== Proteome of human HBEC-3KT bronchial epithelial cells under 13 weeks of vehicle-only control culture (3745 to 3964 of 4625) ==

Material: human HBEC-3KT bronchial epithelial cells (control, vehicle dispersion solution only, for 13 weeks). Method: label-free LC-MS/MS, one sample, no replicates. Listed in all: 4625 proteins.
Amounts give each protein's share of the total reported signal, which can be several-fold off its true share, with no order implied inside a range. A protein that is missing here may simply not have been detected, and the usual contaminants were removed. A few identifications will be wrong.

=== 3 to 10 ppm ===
• AACS (Acetoacetyl-CoA synthetase)
• AARS2 (Alanine--tRNA ligase, mitochondrial)
• ACBD5 (Acyl-CoA-binding domain-containing protein 5)
• ACTR10 (Actin-related protein 10)
• ADGRE5 (Adhesion G protein-coupled receptor E5)
• AGPAT2 (1-acyl-sn-glycerol-3-phosphate acyltransferase beta)
• AIDA (Axin interactor, dorsalization-associated protein)
• ANKS1A (Ankyrin repeat and SAM domain-containing protein 1A)
• APLP2 (Amyloid beta precursor like protein 2)
• APPL2 (DCC-interacting protein 13-beta)
• APTX (Aprataxin)
• ARFRP1 (ADP-ribosylation factor-related protein 1)
• ASH2L (Set1/Ash2 histone methyltransferase complex subunit ASH2)
• ATAD2 (ATPase family AAA domain-containing protein 2)
• ATP6AP2 (Renin receptor)
• ATXN7L3B (Ataxin-7-like protein 3B)
• BCAR3 (Breast cancer anti-estrogen resistance protein 3)
• BCKDHA (2-oxoisovalerate dehydrogenase subunit alpha, mitochondrial)
• BID (BH3-interacting domain death agonist)
• BLOC1S1 (Biogenesis of lysosome-related organelles complex 1 subunit 1)
• BRI3BP (BRI3-binding protein)
• C5orf24 (UPF0461 protein C5orf24)
• C8orf82 (UPF0598 protein C8orf82)
• CBR4 (3-oxoacyl-[acyl-carrier-protein] reductase)
• CC2D1B (Coiled-coil and C2 domain-containing protein 1B)
• CDC23 (Cell division cycle protein 23 homolog)
• CDC42EP4 (Cdc42 effector protein 4)
• CDIPT (CDP-diacylglycerol--inositol 3-phosphatidyltransferase)
• CDK12 (Cyclin-dependent kinase 12)
• CDKN2AIP (CDKN2A-interacting protein)
• CEP55 (Centrosomal protein of 55 kDa)
• CGNL1 (Cingulin-like protein 1)
• CHD7 (Chromodomain-helicase-DNA-binding protein 7)
• CHD8 (Chromodomain-helicase-DNA-binding protein 8)
• CHID1 (Chitinase domain-containing protein 1)
• CHMP6 (Charged multivesicular body protein 6)
• CHMP7 (Charged multivesicular body protein 7)
• CHTF18 (Chromosome transmission fidelity protein 18 homolog)
• CMSS1 (Protein CMSS1)
• CNOT6/CNOT6L (CCR4-NOT transcription complex subunit 6)
• CRLF3 (Cytokine receptor-like factor 3)
• CTDP1 (RNA polymerase II subunit A C-terminal domain phosphatase)
• DAGLB (Diacylglycerol lipase-beta)
• DCK (Deoxycytidine kinase)
• DDAH2 (Putative hydrolase DDAH2)
• DDX55 (ATP-dependent RNA helicase DDX55)
• DGAT1 (Diacylglycerol O-acyltransferase 1)
• DGLUCY (D-glutamate cyclase, mitochondrial)
• DHODH (Dihydroorotate dehydrogenase (quinone), mitochondrial)
• DHX57 (Putative ATP-dependent RNA helicase DHX57)
• DNAAF10 (Dynein axonemal assembly factor 10)
• DNAJB4 (DnaJ homolog subfamily B member 4)
• EOGT (EGF domain-specific O-linked N-acetylglucosamine transferase)
• EPCAM (Epithelial cell adhesion molecule)
• EPM2AIP1 (EPM2A-interacting protein 1)
• ERCC6 (DNA excision repair protein ERCC-6)
• FANCI (Fanconi anemia group I protein)
• FCF1 (rRNA-processing protein FCF1 homolog)
• FLYWCH2/FLYWCH1 (FLYWCH family member 2)
• FRG1 (Protein FRG1)
• GCDH (Glutaryl-CoA dehydrogenase, mitochondrial)
• GFM2 (Ribosome-releasing factor 2, mitochondrial)
• GGA2 (ADP-ribosylation factor-binding protein GGA2)
• GJA1 (Gap junction alpha-1 protein)
• GLE1 (mRNA export factor GLE1)
• GMPR2 (GMP reductase 2)
• GNAQ (Guanine nucleotide-binding protein G(q) subunit alpha)
• GOLPH3L (Golgi phosphoprotein 3-like)
• GTF2H4 (General transcription factor IIH subunit 4)
• GTF3C3 (General transcription factor 3C polypeptide 3)
• HACD2 (Very-long-chain (3R)-3-hydroxyacyl-CoA dehydratase 2)
• HELLS (Lymphoid-specific helicase)
• HGH1 (Protein HGH1 homolog)
• HIF1AN (Hypoxia-inducible factor 1-alpha inhibitor)
• HSPA2 (Heat shock-related 70 kDa protein 2)
• IAH1 (Isoamyl acetate-hydrolyzing esterase 1 homolog)
• IFT27 (Intraflagellar transport protein 27 homolog)
• IFT74 (Intraflagellar transport protein 74 homolog)
• INTS10 (Integrator complex subunit 10)
• INTS6 (Integrator complex subunit 6)
• IQGAP3 (Ras GTPase-activating-like protein IQGAP3)
• IRF2BPL (Probable E3 ubiquitin-protein ligase IRF2BPL)
• KDM7A (Lysine-specific demethylase 7A)
• KIF15 (Kinesin-like protein KIF15)
• KIF21A (Kinesin-like protein KIF21A)
• KNOP1 (Lysine-rich nucleolar protein 1)
• KRAS (GTPase KRas)
• KTI12 (Protein KTI12 homolog)
• L2HGDH (L-2-hydroxyglutarate dehydrogenase, mitochondrial)
• LCLAT1 (Lysocardiolipin acyltransferase 1)
• LLPH (Protein LLP homolog)
• LRP1 (Prolow-density lipoprotein receptor-related protein 1)
• LYSMD2 (LysM and putative peptidoglycan-binding domain-containing protein 2)
• MAFF (Transcription factor MafF)
• MAP3K7 (Mitogen-activated protein kinase kinase kinase 7)
• MAPKAPK3 (MAP kinase-activated protein kinase 3)
• MARK3 (MAP/microtubule affinity-regulating kinase 3)
• MECR (Enoyl-[acyl-carrier-protein] reductase, mitochondrial)
• MED14 (Mediator of RNA polymerase II transcription subunit 14)
• METTL13 (eEF1A lysine and N-terminal methyltransferase)
• METTL15 (12S rRNA N(4)-cytidine methyltransferase METTL15)
• MFSD10 (Major facilitator superfamily domain-containing protein 10)
• MOB3A (MOB kinase activator 3A)
• MORF4L1 (Mortality factor 4 like 1)
• MPDU1 (Mannose-P-dolichol utilization defect 1 protein)
• MPP7 (MAGUK p55 subfamily member 7)
• MRPL52 (Large ribosomal subunit protein mL52)
• MTRES1 (Mitochondrial transcription rescue factor 1)
• MYO15A (Unconventional myosin-XV)
• MYO5B (Unconventional myosin-Vb)
• NAA30 (N-alpha-acetyltransferase 30)
• NADSYN1 (Glutamine-dependent NAD(+) synthetase)
• NARS2 (Asparaginyl-tRNA synthetase)
• NCBP3 (Nuclear cap-binding protein subunit 3)
• NCOA3 (Nuclear receptor coactivator 3)
• NCOR2 (Nuclear receptor corepressor 2)
• NDUFA6 (NADH dehydrogenase [ubiquinone] 1 alpha subcomplex subunit 6)
• NFIC (Nuclear factor 1 C-type)
• NHSL1 (NHS-like protein 1)
• NIBAN1 (Protein Niban 1)
• NMNAT1 (Nicotinamide/nicotinic acid mononucleotide adenylyltransferase 1)
• NT5DC2 (5'-nucleotidase domain-containing protein 2)
• NUSAP1 (Nucleolar and spindle-associated protein 1)
• OTUD6B (Deubiquitinase OTUD6B)
• OXR1 (Oxidation resistance protein 1)
• P3H2 (Prolyl 3-hydroxylase 2)
• PACS1 (Phosphofurin acidic cluster sorting protein 1)
• PADI2 (Protein-arginine deiminase type-2)
• PALS1 (Protein PALS1)
• PBX2 (Pre-B-cell leukemia transcription factor 2)
• PCBD1 (Pterin-4-alpha-carbinolamine dehydratase)
• PCLAF (PCNA-associated factor)
• PDE6D (Retinal rod rhodopsin-sensitive cGMP 3',5'-cyclic phosphodiesterase subunit delta)
• PEF1 (Peflin)
• PEX3 (Peroxisomal biogenesis factor 3)
• PFKFB2 (6-phosphofructo-2-kinase/fructose-2,6-bisphosphatase 2)
• PI4KB (Phosphatidylinositol 4-kinase beta)
• PIGU (GPI-anchor transamidase component PIGU)
• PMF1 (Polyamine-modulated factor 1)
• POLA2 (DNA polymerase alpha subunit B)
• POLR3B (DNA-directed RNA polymerase III subunit RPC2)
• POLR3E (DNA-directed RNA polymerase III subunit RPC5)
• POLRMT (DNA-directed RNA polymerase, mitochondrial)
• PPHLN1 (Periphilin-1)
• PPIG (Peptidyl-prolyl cis-trans isomerase G)
• PPP1R2B/PPP1R2 (Protein phosphatase inhibitor 2 family member B)
• PPP2R5C (Serine/threonine-protein phosphatase 2A 56 kDa regulatory subunit gamma isoform)
• PPP4R3A (Serine/threonine-protein phosphatase 4 regulatory subunit 3A)
• PRKAB1 (5'-AMP-activated protein kinase subunit beta-1)
• PRSS23 (Serine protease 23)
• PTK2B (Protein-tyrosine kinase 2-beta)
• PTTG1IP (Pituitary tumor-transforming gene 1 protein-interacting protein)
• QRSL1 (Glutamyl-tRNA(Gln) amidotransferase subunit A, mitochondrial)
• RAB23 (Ras-related protein Rab-23)
• RAP2C/RAP2A (Ras-related protein Rap-2c)
• RBBP8 (DNA endonuclease RBBP8)
• RBM42 (RNA-binding protein 42)
• RBMS1/RBMS3 (RNA-binding motif, single-stranded-interacting protein 1)
• RINT1 (RAD50-interacting protein 1)
• RNASEH2C (Ribonuclease H2 subunit C)
• RNF214 (RING finger protein 214)
• RNF220 (E3 ubiquitin-protein ligase RNF220)
• RPP30 (Ribonuclease P protein subunit p30)
• RSF1 (Remodeling and spacing factor 1)
• RWDD4 (RWD domain-containing protein 4)
• SAMD4B (Protein Smaug homolog 2)
• SCRN2 (Secernin-2)
• SESN3/SESN2 (Sestrin-3)
• SH3PXD2A (SH3 and PX domain-containing protein 2A)
• SH3PXD2B (SH3 and PX domain-containing protein 2B)
• SHCBP1 (SHC SH2 domain-binding protein 1)
• SIAE (Sialate O-acetylesterase)
• SIRPA/SIRPB1 (Tyrosine-protein phosphatase non-receptor type substrate 1)
• SLC5A3 (Sodium/myo-inositol cotransporter)
• SLMAP (Sarcolemmal membrane-associated protein)
• SNF8 (Vacuolar-sorting protein SNF8)
• SNTB2 (Beta-2-syntrophin)
• SNX17 (Sorting nexin-17)
• SOAT1 (Sterol O-acyltransferase 1)
• SPRYD7 (SPRY domain-containing protein 7)
• SRXN1 (Sulfiredoxin-1)
• STING1 (Stimulator of interferon genes protein)
• STK38 (Serine/threonine-protein kinase 38)
• SUGP1 (SURP and G-patch domain-containing protein 1)
• SYK (Tyrosine-protein kinase SYK)
• TAGLN (Transgelin)
• TAMM41 (Phosphatidate cytidylyltransferase, mitochondrial)
• TARBP2 (RISC-loading complex subunit TARBP2)
• TBC1D15 (TBC1 domain family member 15)
• TBC1D22A/TBC1D22B (TBC1 domain family member 22A)
• TCF20 (Transcription factor 20)
• TGFB1 (Transforming growth factor beta-1 proprotein)
• TIMM17A (Mitochondrial import inner membrane translocase subunit Tim17-A)
• TIMM8B (Mitochondrial import inner membrane translocase subunit Tim8 B)
• TPX2 (Targeting protein for Xklp2)
• TRAF3IP2 (E3 ubiquitin ligase TRAF3IP2)
• TRAPPC11 (Trafficking protein particle complex subunit 11)
• TRIO (Triple functional domain protein)
• TXNRD2 (Thioredoxin reductase 2, mitochondrial)
• UBR7 (Putative E3 ubiquitin-protein ligase UBR7)
• UHRF2 (E3 ubiquitin-protein ligase UHRF2)
• USP16 (Ubiquitin carboxyl-terminal hydrolase 16)
• USP8 (Ubiquitin carboxyl-terminal hydrolase 8)
• UTP11 (Probable U3 small nucleolar RNA-associated protein 11)
• VAC14 (Protein VAC14 homolog)
• VANGL1 (Vang-like protein 1)
• VKORC1L1 (Vitamin K epoxide reductase complex subunit 1-like protein 1)
• VPS50 (Syndetin)
• VPS52 (Vacuolar protein sorting-associated protein 52 homolog)
• VPS53 (Vacuolar protein sorting-associated protein 53 homolog)
• WDR13 (WD repeat-containing protein 13)
• XDH (Xanthine dehydrogenase/oxidase)
• XRCC4 (DNA repair protein XRCC4)
• YTHDC1 (YTH domain-containing protein 1)
• ZC3H4 (Zinc finger CCCH domain-containing protein 4)
• ZFAND5 (AN1-type zinc finger protein 5)
• ZFC3H1 (Zinc finger C3H1 domain-containing protein)
• ZFP36L1 (mRNA decay activator protein ZFP36L1)
• ZNF292 (Zinc finger protein 292)
• ZNF622 (Cytoplasmic 60S subunit biogenesis factor ZNF622)